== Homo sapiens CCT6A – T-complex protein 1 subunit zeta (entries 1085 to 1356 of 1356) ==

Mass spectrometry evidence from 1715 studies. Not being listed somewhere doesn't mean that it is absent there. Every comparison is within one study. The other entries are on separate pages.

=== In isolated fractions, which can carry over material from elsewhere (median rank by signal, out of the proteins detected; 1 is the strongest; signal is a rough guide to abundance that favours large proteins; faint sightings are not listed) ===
  MDA-MB-231 cells, culture medium; #270 of 2300 (4 studies, 120 to 440)
  cancer-associated myofibroblasts, culture medium; #180 of 1000 (1 study)
  PANC-1 cells, culture medium; #270 of 2200 (2 studies, 180 to 360)
  HEK293 cells, mitochondria; #320 of 3100 (6 studies, 80 to 1500)
  glioblastoma cells, culture medium; #280 of 2300 (2 studies, 250 to 300)
  SW1573 cells, culture medium; #180 of 970 (1 study)
  SK-BR-3 cells, membranes; #290 of 2500 (1 study)
  16HBE14o- cells, extracellular vesicles; #170 of 830 (1 study)
  brain white matter, myelin; #390 of 4600 (1 study)
  CD8+ T cells, extracellular vesicles; #140 of 580 (1 study)
  HPDE cells, culture medium; #260 of 2000 (1 study)
  SH-SY5Y cells, mitochondria; #320 of 3000 (1 study)
  PC-3 cells, extracellular vesicles; #290 of 2300 (2 studies, 270 to 300)
  A431 cells, culture medium; #200 of 1100 (1 study)
  PNT2 cells, membranes; #330 of 3000 (1 study)
  pancreatic cancer cell lines, nucleus; #320 of 2800 (1 study)
  substantia nigra pars compacta, neuromelanin granules; #220 of 1200 (1 study)
  A549 cells, late endosomes (Homo sapiens with Influenza A virus); #540 of 7200 (1 study)
  HEK293F cells, microsomes; #370 of 3500 (1 study)
  cardiac progenitor cells, extracellular vesicles; #200 of 960 (2 studies, 160 to 240)
  HCT116 cells, nucleus; #380 of 3500 (3 studies, 120 to 930)
  SH-SY5Y cells, cell surface; #300 of 2300 (1 study)
  dental pulp stem cells, culture medium; #310 of 2300 (1 study)
  HEK293T cells, extracellular vesicles; #310 of 2300 (4 studies, 230 to 420)
  spinal cord, synaptoneurosomes; #480 of 5500 (1 study)
  COLO 205 cells, culture medium; #310 of 2200 (1 study)
  trophectoderm stem cells, cell surface; #210 of 1000 (1 study)
  endothelial cells, extracellular vesicles; #220 of 1100 (1 study)
  H1650 cells, culture medium; #180 of 730 (1 study)
  HNSCC cell lines, culture medium; #370 of 3000 (1 study)
  umbilical vein endothelial cells, mitochondria; #360 of 2900 (1 study)
  tumoroids, culture medium; #190 of 760 (1 study)
  Caco-2 cells, extracellular vesicles; #280 of 1700 (1 study)
  HT-29 cells, culture medium; #320 of 2200 (1 study)
  NCI-H358 tumoroids, extracellular matrix extract; #340 of 2500 (1 study)
  NLF cells, plasma membrane; #450 of 4300 (1 study)
  hemodialysis filter membrane eluate, eluate; #220 of 1000 (1 study)
  HEK293 cells, nucleus; #240 of 1200 (1 study)
  hippocampus, lysis buffer extract; #450 of 4300 (1 study)
  OMM2.5 cells, extracellular vesicles; #280 of 1600 (1 study)
  HCT116 cells, mitochondria; #360 of 2700 (1 study)
  U2OS cells, nucleus; #390 of 3100 (1 study)
  liver, microsomes; #440 of 3800 (1 study)
  786-O cells, extracellular vesicles; #190 of 690 (1 study)
  SH-SY5Y cells, plasma membrane; #490 of 4600 (1 study)
  neutrophils, cytosol; #280 of 1500 (1 study)
  natural killer cells, extracellular vesicles; #190 of 700 (1 study)
  substantia nigra, neuromelanin granules; #310 of 1800 (1 study)
  HAP1 cells, nucleus; #330 of 2100 (1 study)
  fibroblasts, nucleus (Homo sapiens with Murine respirovirus); #600 of 6600 (1 study)
  BV-173 cells, cell surface; #370 of 2500 (1 study)
  3D bone model, culture medium; #350 of 2300 (1 study)
  THP-1 cells, culture medium; #330 of 2000 (1 study)
  1411H cells, culture medium; #230 of 990 (1 study)
  HEK293F cells, sucrose cushion pellet; #340 of 2000 (1 study)
  regulatory T cells, extracellular vesicles; #220 of 840 (1 study)
  AC16 cells, extracellular vesicles; #340 of 2000 (1 study)
  keratinocytes, integrin adhesion complexes; #290 of 1500 (1 study)
  angular gyrus, sarkosyl-insoluble fraction; #650 of 7500 (1 study)
  U2OS cells, microtubule-enriched residue; #400 of 2800 (1 study)
  AMO-1 cells, cell surface; #390 of 2600 (3 studies, 190 to 490)
  iPSC-derived astrocytes, culture medium; #430 of 3100 (1 study)
  fibroblasts, nucleus; #620 of 6600 (1 study)
  SW480 cells, culture medium; #460 of 3700 (2 studies, 230 to 700)
  HaCaT cells, culture medium; #260 of 1100 (1 study)
  NCCIT cells, membranes; #460 of 3400 (1 study)
  cerebral cortex, synaptosomes; #230 of 840 (1 study)
  ASC52telo cells, extracellular vesicles; #480 of 3700 (1 study)
  RPE-1 cells, cell-derived extracellular matrix; #280 of 1200 (1 study)
  LS1034 cells, culture medium; #600 of 5700 (1 study)
  SK-N-AS cells, plasma membrane; #530 of 4400 (1 study)
  blood plasma, extracellular vesicles; #250 of 930 (3 studies, 53 to 480)
  L363 cells, cell surface; #450 of 3000 (1 study)
  fibroblasts, culture medium; #340 of 1700 (1 study)
  H2228 cells, culture medium; #300 of 1300 (1 study)
  platelets, secretome; #360 of 1900 (1 study)
  K562 cells, lysosomes; #510 of 3700 (1 study)
  breast adipose tissue, extracellular vesicles; #400 of 2300 (1 study)
  pancreatic stellate cells, cell surface; #360 of 1800 (1 study)
  MDA-MB-468 cells, culture medium; #420 of 2400 (1 study)
  Caco-2 cells, culture medium; #390 of 2100 (2 studies, 380 to 400)
  RPMI 8226 cells, cell surface; #470 of 2900 (2 studies, 460 to 480)
  THP-1 macrophages, culture medium; #300 of 1200 (1 study)
  fibroblasts, mitochondria-enriched membranes; #480 of 3100 (1 study)
  amniotic mesenchymal stem cells, culture medium; #270 of 970 (1 study)
  MCF10A cells, extracellular vesicles; #400 of 2100 (1 study)
  hippocampus, RIPA buffer extract; #570 of 4200 (1 study)
  mammary epithelial cells, ribosomes; #260 of 880 (1 study)
  breast cancer cell lines, culture medium; #340 of 1500 (1 study)
  HEK293T cells, mitochondria; #480 of 2800 (1 study)
  HEK293 cells, polysome fractions 9-10; #500 of 2900 (1 study)
  WI-26 fibroblasts, culture medium; #410 of 2000 (1 study)
  keratinocytes, culture medium; #380 of 1600 (1 study)
  retina, lysis buffer extract; #630 of 4400 (1 study)
  SUP-B15 cells, cell surface; #460 of 2300 (1 study)
  bronchial epithelial cells, mucus; #600 of 4000 (1 study)
  HBEC34-KT cells, culture medium; #350 of 1400 (1 study)
  neuroblastoma xenograft, plasma membrane; #620 of 4300 (1 study)
  cerebral organoids, extracellular vesicles; #340 of 1300 (1 study)
  MDS-L cells, nucleus; #470 of 2400 (1 study)
  skin, cellular extract; #370 of 1500 (1 study)
  appendix, lysosome-enriched fraction; #450 of 2100 (1 study)
  HepG2 cells, culture medium; #330 of 1100 (1 study)
  urine, extracellular vesicles; #410 of 1700 (1 study)
  RPE1 cells, chromatin; #670 of 4600 (1 study)
  HEK293F cells, nucleus; #720 of 5100 (1 study)
  Jurkat cells, nucleus; #440 of 1900 (1 study)
  induced pluripotent stem cells, culture medium; #400 of 1600 (1 study)
  nasal epithelial cells, mucus; #630 of 4000 (1 study)
  MM.1S cells, cell surface; #550 of 2900 (1 study)
  TOM-1 cells, cell surface; #490 of 2300 (1 study)
  HT-1197 cells, amyloid fraction; #390 of 1500 (1 study)
  HepG2 cells, mitochondria; #420 of 1700 (1 study)
  MIA PaCa-2 cells, soluble fraction; #460 of 2000 (1 study)
  DOK cells, migrasomes; #500 of 2300 (1 study)
  stem cells from human exfoliated deciduous teeth, culture medium; #490 of 2100 (1 study)
  KU812 cells, RNA-binding proteome; #400 of 1400 (1 study)
  EBV B lymphoblastoid cells, cell surface; #560 of 2700 (1 study)
  SHEP21N cells, membranes; #610 of 3200 (1 study)
  KOPN-8 cells, cell surface; #500 of 2100 (1 study)
  REH cells, cell surface; #520 of 2300 (1 study)
  lung, soluble fraction; #520 of 2300 (1 study)
  Man-13 embryonic stem cells, culture medium; #530 of 2300 (1 study)
  metastatic melanoma tissue, extracellular vesicles; #860 of 6000 (1 study)
  SEM cells, cell surface; #540 of 2400 (1 study)
  bronchoalveolar lavage fluid, depleted of abundant proteins; #460 of 1700 (1 study)
  induced pluripotent stem cells, mitochondria-enriched membranes; #650 of 3300 (1 study)
  RS4;11 cells, cell surface; #580 of 2600 (1 study)
  Caco-2 cells, membranes; #580 of 2600 (1 study)
  ARPE-19 cells, early endosomes; #580 of 2600 (1 study)
  blood plasma, depleted of abundant proteins; #530 of 2200 (3 studies, 370 to 820)
  frontal cortex, aggregate-depleted supernatant; #450 of 1500 (1 study)
  HEK293 cells, exported nanoparticle-condensate complexes; #580 of 2500 (1 study)
  Huh7 cells, nucleus; #760 of 4200 (1 study)
  A549 cells, culture medium; #630 of 2900 (2 studies, 290 to 960)
  amniotic fluid, extracellular vesicles; #750 of 4100 (2 studies, 520 to 980)
  U2OS cells, mitochondria; #560 of 2100 (1 study)
  ARH-77 cells, cell surface; #610 of 2500 (1 study)
  HAP1 cells, mitochondria; #680 of 2700 (1 study)
  trophectoderm stem cells, nanovesicles; #590 of 2100 (1 study)
  BEL-1 cells, cell surface; #630 of 2300 (1 study)
  liver, low-speed pellet; #800 of 3600 (1 study)
  KBM-7 cells, chromatin; #760 of 3200 (1 study)
  RPE1 cells, DNA-protein cross-links; #640 of 2200 (1 study)
  glomerulus, cellular fraction; #650 of 2300 (1 study)
  K562 cells, mitochondria insoluble fraction; #710 of 2700 (1 study)
  P493-6 cells, membranes; #730 of 2700 (1 study)
  ascites, extracellular vesicles; #760 of 2900 (1 study)
  retinal pigment epithelium, mitochondria-enriched fraction; #920 of 4100 (1 study)
  K562 cells, mitochondria; #820 of 3100 (1 study)
  MRC-5 cells, membranes; #780 of 2800 (1 study)
  colorectal cancer organoids, culture medium; #910 of 3700 (1 study)
  myoblasts, membranes; #820 of 3000 (1 study)
  HEK293 cells, Sarkosyl-soluble fraction; #990 of 3300 (1 study)
  HEK293 cells, chromatin; #1300 of 4500 (1 study)
  foreskin fibroblasts, nucleus; #1300 of 4500 (1 study)

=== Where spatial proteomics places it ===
  cytoplasm; MRC-5 cells, fibroblasts, HCT116 cells
  cytosol; NCI-H1568 cells, NCI-H1975 cells, NCI-H2009 cells, NCI-H727 cells, HFFF2 cells, THP-1 cells, iNeurons

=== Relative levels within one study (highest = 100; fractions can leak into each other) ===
  liver sinusoidal endothelial cells 100, Kupffer cells 64, hepatic stellate cells 62, hepatocytes 34
  BV-173 cells cell surface 100, SUP-B15 cells cell surface 82, REH cells cell surface 73, TOM-1 cells cell surface 72, down to BEL-1 cells cell surface 45
  PLB-985 cells 100, HEL92.1.7 cells 98, EOL-1 cells 94, NB4 cells 91, down to ML-2 cells 34
  A375 cells 100, SK-MEL-1 cells 75, SK-MEL-3 cells 72, G-361 cells 69, down to SH-4 cells 45
  fractions of trophectoderm stem cells: whole 100, extracellular vesicles 77, nanovesicles 17
  Jurkat cells 100, HEK293T cells 81, CAL-33 cells 72, SK-N-AS cells 36
  K562 cells 100, Jurkat cells 95, A431 cells 72, LPS141 cells 65, down to MCF7 cells 39
  Panc 10.05 cells 100, MIA PaCa-2 cells 100, PANC-1 cells 77, SW1990 cells 76, down to AsPC-1 cells 47
  PANC-1 cells 100, PANC-1 and stellate cell co-culture 82, pancreatic stellate cells 25
  PANC-1 cells 100, PANC-1 and stellate cell co-culture 83, pancreatic stellate cells 30
  ES-2 cells 100, IGROV1 cells 83, JHOC-5 cells 81, OVSAHO cells 79, down to A2780 cells 45
  fractions of neural stem cells: whole 100, cytosol 94, nucleus 47
  fractions of HEK293T cells: microsomes 100, whole 65, REEP5-positive ER membrane vesicles 43

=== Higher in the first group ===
  human 22Rv1 prostate cancer cells; PeS-9 (4 µM, 48 h) vs DMSO vehicle: 1.9-fold (n=3)
  primary B cells isolated from human peripheral blood and cultured; EBV infection (2 days) vs uninfected: 1.3-fold (n=3)
  primary B cells isolated from human peripheral blood and cultured; EBV infection (4 days) vs uninfected: 1.6-fold (n=3)
  primary B cells isolated from human peripheral blood and cultured; EBV infection (7 days) vs uninfected: 1.5-fold (n=3)
  primary B cells isolated from human peripheral blood and cultured; EBV infection (14 days) vs uninfected: 1.4-fold (n=3)
  primary B cells isolated from human peripheral blood and cultured; EBV infection (28 days) vs uninfected: 1.4-fold (n=3)
  human Calu-3 cells; SARS-CoV-2 infection (24 h) vs mock: 1.9-fold (n=3)
  human cerebral organoids derived from stem cells; day 70 vs day 0 of differentiation: 1.4-fold (n=4)
  human cerebral organoids derived from stem cells; day 120 vs day 0 of differentiation: 1.5-fold (n=4)
  cerebrospinal fluid from human donors; 0.1% blood spike-in vs no blood: 5.1-fold (n=4)
  cerebrospinal fluid from human donors; 1% blood spike-in vs no blood: 21-fold (n=4)
  esophageal epithelial biopsies from adults; eosinophilic esophagitis vs healthy control: 1.5-fold (n=10)
  human HEK293T cells; MG132 vs DMSO in complete medium: 1.6-fold (n=4)
  human HEK293T cells; MG132 vs DMSO in cysteine-free medium: 1.7-fold (n=4)
  hepatic progenitor cells (day 9 of differentiation) derived from human embryonic stem cells; HNF4A DNA-binding domain deletion vs wild type, at day 9: 3.3-fold (n=4)
  hepatic progenitor cells (day 9 of differentiation) derived from human embryonic stem cells; HNF4A SUMO consensus motif mutant (K365R, D367A) vs wild type, at day 9: 2.7-fold (n=4)
  immature hepatocytes (day 16 of differentiation) derived from human embryonic stem cells; HNF4A DNA-binding domain deletion vs wild type, at day 16: 2.8-fold (n=4)
  human HT-29 colorectal adenocarcinoma cells; 25 µM mitragynine (24 h) vs DMSO vehicle: 2-fold (n=5)
  human HT-29 colorectal adenocarcinoma cells; 50 µM mitragynine (24 h) vs DMSO vehicle: 1.8-fold (n=5)
  day-12 induced neurons derived from human H9 embryonic stem cells; ATG12 knockout vs wild type: 1.5-fold (n=3)
  infrarenal abdominal aorta tissue from human adults; aneurysm tissue without thrombus vs control aorta: 2-fold (n=5)
  small extracellular vesicles from the supernatant of human iPSC-derived astrocytes; JC polyomavirus infection (day 28) vs mock infection: 1.9-fold (n=4)
  human K029A melanoma cells; chronic BRAF-inhibitor resistant vs parental, both DMSO-treated: 1.5-fold (n=3)
  lysosomes isolated by Lyso-IP from human K562 CRISPRi cells (total lysosomal extract); ATP6V1E1 knockdown vs non-targeting control: 1.6-fold (n=3)
  extracellular vesicles secreted by human MOLM-14 acute myeloid leukemia cells; 100 nM crenolanib vs DMSO control: 1.4-fold (n=3)
  extracellular vesicles secreted by human MOLM-14 acute myeloid leukemia cells; 10 nM crenolanib plus 50 nM HPI-1 vs DMSO control: 1.4-fold (n=3)
  single human PC3 prostate cancer cells; cisplatin-induced drug-resistant cells vs parental: 1.6-fold (n=72)
  laser-microdissected cells from formalin-fixed prostate tissue of a patient with signet ring cell carcinoma; signet ring carcinoma cells vs non-cancerous epithelial cells: 1.5-fold (n=3)
  human induced pluripotent stem cell-derived retinal pigment epithelium monolayers; 12 h after enzymatic dissociation vs undissociated monolayer: 1.3-fold (n=3)
  human induced pluripotent stem cell-derived retinal pigment epithelium monolayers; 48 h after enzymatic dissociation vs undissociated monolayer: 1.5-fold (n=3)
  extracellular vesicles from human U266 multiple myeloma cells vs extracellular vesicles from human MM.1s multiple myeloma cells; U266 EVs vs MM.1s EVs: 1.8-fold (n=3)

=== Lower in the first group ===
  primary human brain astrocytes cultured from healthy cortical tissue; HIV-1 and SARS-CoV-2 co-infection vs mock: 1.3-fold (n=3)
  brain microvessels isolated from post-mortem human cortex; development group (neonates and infants) vs children and adults: 1.6-fold (n=10)
  cultured human cells; STM METTL3 inhibitor vs DMSO: 1.4-fold (n=4)
  human neocortex-derived neuroepithelial stem cell cultures; 30 days of differentiation vs undifferentiated stem cells: 1.8-fold (n=3)
  human neocortex-derived neuroepithelial stem cell cultures; 60 days of differentiation vs undifferentiated stem cells: 1.9-fold (n=3)
  human neocortex-derived neuroepithelial stem cell cultures; 90 days of differentiation vs undifferentiated stem cells: 1.8-fold (n=3)
  human neocortex-derived neuroepithelial stem cell cultures; 120 days of differentiation vs undifferentiated stem cells: 2.2-fold (n=2)
  conditioned medium of human DiFi colorectal cancer cells; 3D bioreactor vs 2D plate culture, supermeres: 4.4-fold (n=3)
  microdissected parenchymal regions of pancreas from pancreatic ductal adenocarcinoma patients; neoplastic parenchyma vs histologically healthy acinar parenchyma: 1.6-fold (n=9)
  human HEK293T cells; cPDS vs untreated: 1.7-fold (n=5)
  human induced pluripotent stem cells undergoing hepatogenic differentiation; day 12 of hepatogenic differentiation vs day 0 undifferentiated: 2.1-fold (n=4)
  human induced pluripotent stem cells undergoing hepatogenic differentiation; day 12 of HC3X differentiation vs day 0 undifferentiated: 2.1-fold (n=4)
  human induced pluripotent stem cells undergoing hepatogenic differentiation; day 20 of HC3X differentiation vs day 0 undifferentiated: 2.4-fold (n=4)
  induced hepatocytes differentiated from human iPSCs in culture vs human induced pluripotent stem cells; induced hepatocytes vs iPSCs, both control: 2.2-fold (n=5)
  H9 human embryonic stem cells differentiating into induced neurons by NGN2 induction; day 2 vs day 0 of neuronal differentiation: 1.3-fold (n=2)
  H9 human embryonic stem cells differentiating into induced neurons by NGN2 induction; day 4 vs day 0 of neuronal differentiation: 1.4-fold (n=2)
  H9 human embryonic stem cells differentiating into induced neurons by NGN2 induction; day 6 vs day 0 of neuronal differentiation: 1.6-fold (n=2)
  H9 human embryonic stem cells differentiating into induced neurons by NGN2 induction; day 8 vs day 0 of neuronal differentiation: 1.3-fold (n=2); this study has 2 more such comparisons
  human iPSC-derived cardiomyocytes; day 60 vs day 5 of maturation, cTnC D65A mutant: 1.6-fold (n=3)
  human Ff-I01 iPSCs differentiated into hepatocyte-like cells in 2D culture; day 7 of differentiation vs day 0 iPSCs: 1.5-fold (n=3)
  human Ff-I01 iPSCs differentiated into hepatocyte-like cells in 2D culture; day 9 of differentiation vs day 0 iPSCs: 1.4-fold (n=3)
  human Ff-I01 iPSCs differentiated into hepatocyte-like cells in 2D culture; day 11 of differentiation vs day 0 iPSCs: 1.9-fold (n=3)
  human Ff-I01 iPSCs differentiated into hepatocyte-like cells in 2D culture; day 13 of differentiation vs day 0 iPSCs: 2.4-fold (n=3); this study has 2 more such comparisons
  RIPA-insoluble protein fraction of human liver tissue; severe alcohol-related hepatitis vs alcohol-related cirrhosis: 2.4-fold (n=11)
  human MDA-MB-231 breast cancer cells; NEDD4 siRNA knockdown vs control siRNA: 1.4-fold (n=3)
  human MDA-MB-231 breast cancer cells; palbociclib (7 days) vs DMSO, in serum-containing medium: 1.4-fold (n=2)
  human MDA-MB-231 breast cancer cells vs human MCF-10A breast epithelial cells; MDA-MB-231 triple-negative breast cancer cells vs non-tumorigenic MCF-10A cells: 1.5-fold (n=9)
  human ReNcell neural stem cells differentiated into neurons; day 3 vs day 0 of neuronal induction, 2D culture: 1.4-fold (n=2)
  human ReNcell neural stem cells differentiated into neurons; day 8 vs day 0 of neuronal induction, 2D culture: 1.5-fold (n=2)
  human ReNcell neural stem cells differentiated into neurons; day 18 vs day 0 of neuronal induction, 2D culture: 1.5-fold (n=2)
  human SH-SY5Y neuroblastoma cells; differentiated vs undifferentiated, wild type: 1.5-fold (n=3)
  human SKOV3-IP1 ovarian cancer cells; 500 nM decitabine vs untreated: 1.6-fold (n=3)
  human SW620 colorectal cancer cells; oxaliplatin vs untreated, both with scramble siRNA: 1.6-fold (n=3)
  human SW620 colorectal cancer cells; oxaliplatin vs untreated, both with OGT knockdown: 1.7-fold (n=3)
  formalin-fixed paraffin-embedded testis biopsies from men with azoospermia; Sertoli cell only syndrome vs obstructive azoospermia with normal spermatogenesis: 1.6-fold (n=9)
  human WaGa Merkel cell carcinoma cells; TA shRNA knockdown vs no knockdown, both with doxycycline for 9 days: 1.5-fold (n=3)

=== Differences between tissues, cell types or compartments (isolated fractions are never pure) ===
  Homo sapiens; embryonal carcinoma cells vs foreskin fibroblasts: 1.6-fold higher (n=3)
  Homo sapiens ascites; EV-rich SEC fraction vs bulk protein SEC fraction: 5.7-fold higher (n=12)
  extracellular vesicles isolated by density gradient from postmortem brain tissue of individuals with Alzheimer's disease; density fraction 7 (mitochondria-enriched EVs) vs fraction 4 (endo-lysosomal-enriched EVs): 1.9-fold lower (n=8)
  Homo sapiens cardiac progenitor cells extracellular vesicles; P1 subpopulation vs unfractionated bulk sEVs: 1.6-fold lower (n=4)
  Homo sapiens CD4+ T cells; nucleus vs cytosol, resting cells: 3.9-fold lower (n=3)
  Homo sapiens CD4+ T cells; membrane/organelle fraction vs cytosol, resting cells: 2.5-fold lower (n=3)
  Homo sapiens cultured cells; nucleus vs cytoplasm in mock-infected cells: 3-fold lower (n=4)
  conditioned medium of human DiFi colorectal cancer cells; exomeres vs extracellular vesicle pellet, 3D culture: 3.3-fold lower (n=3)
  conditioned medium of human DiFi colorectal cancer cells; supermeres vs extracellular vesicle pellet, 3D culture: 8.7-fold lower (n=3)
  Homo sapiens; embryonic stem cells vs foreskin fibroblasts: 1.5-fold higher (n=3)
  laser-capture microdissected formalin-fixed lung tissue from humans; fibroblastic foci vs IPF alveoli: 1.9-fold higher (n=12)
  Homo sapiens; fibroblasts vs iPSCs: 1.3-fold lower (n=3)
  Homo sapiens foreskin fibroblasts; nuclear vs cytoplasmic fraction, mock-infected: 3.2-fold lower (n=3)
  Homo sapiens; tumor cell regions vs cancer-associated fibroblast regions: 1.6-fold higher (n=3)
  Homo sapiens HEK293F cells; nuclear fraction vs cytoplasmic fraction: 7.4-fold lower (n=4)
  human HEK293T cells expressing cleavable epitope-tagged REEP5; microsomes vs cell lysate: 1.5-fold higher (n=3)
  human HEK293T cells expressing cleavable epitope-tagged SEC61b; microsomes vs cell lysate: 1.5-fold higher (n=3)
  Homo sapiens; liver sinusoidal endothelial cells vs hepatocytes: 2.8-fold higher (n=3)
  Homo sapiens; MCF-7 vs HEK293 cells: 2.1-fold lower (n=3)
  human neural stem cells; nucleus vs whole cell input: 2.1-fold lower (n=4)
  human neural stem cells; nucleus vs cytosol: 2-fold lower (n=4)
  Homo sapiens; hSYN1::dTomato+ neurons vs SOX2::EGFP+ progenitors at day 40: 1.7-fold higher (n=3)
  Homo sapiens; PC3 vs 22RV1 cells, both vehicle controls in full medium: 2.1-fold higher (n=2)
  Homo sapiens; RKO cells vs iPSCs: 1.4-fold lower (n=3)
  human SW480 colorectal cancer cells; small extracellular vesicles vs cell lysate: 2.3-fold lower (n=3)
  human SW480 colorectal cancer cells; large extracellular vesicles vs cell lysate: 2.2-fold lower (n=3)
  human SW620 colorectal cancer cells; small extracellular vesicles vs cell lysate: 3.4-fold lower (n=3)
  human SW620 colorectal cancer cells; large extracellular vesicles vs cell lysate: 1.9-fold lower (n=3)
  Homo sapiens trophectoderm stem cells; extruded nanovesicles vs whole cell lysate: 6.5-fold lower (n=5)

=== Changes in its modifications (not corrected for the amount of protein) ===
  K129 acetylation (P40227): human HAP1 cells; HDAC3 knockout with catalytically inactive HDAC3 vs wild type: 1.5-fold lower (n=3)
  K381 acetylation (P40227): human HAP1 cells; HDAC3 knockout with catalytically inactive HDAC3 vs wild type: 1.4-fold lower (n=3)
  S205 phosphorylation (P40227): human Jurkat T cells; activation for 6 h vs unstimulated: 2.2-fold lower (n=3)
  S246 phosphorylation (P40227): human BL-2 Burkitt lymphoma cells; 30 min anti-IgM stimulation vs unstimulated, both with DMSO solvent: 1.7-fold higher (n=2)
  S528 phosphorylation (P40227): human BL-2 Burkitt lymphoma cells; 30 min anti-IgM stimulation vs unstimulated, both with DMSO solvent: 1.8-fold higher (n=2)